rtcB – RNA-splicing ligase RtcB, Escherichia coli

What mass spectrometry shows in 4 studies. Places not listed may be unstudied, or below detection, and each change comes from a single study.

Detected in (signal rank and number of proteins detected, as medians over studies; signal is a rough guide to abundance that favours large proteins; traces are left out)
cultured cells [no. 1400 of 2200 (1 study)]
biofilm [no. 1800 of 2600 (1 study)]

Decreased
aerobic vs anaerobic growth, wild type — uropathogenic Escherichia coli CFT073 cells grown in MOPS glucose minimal medium — 2.4× (n=3)
early stationary phase vs exponential phase — Escherichia coli K-12 DH5α cells grown in M9LB medium — 1.8× (n=3)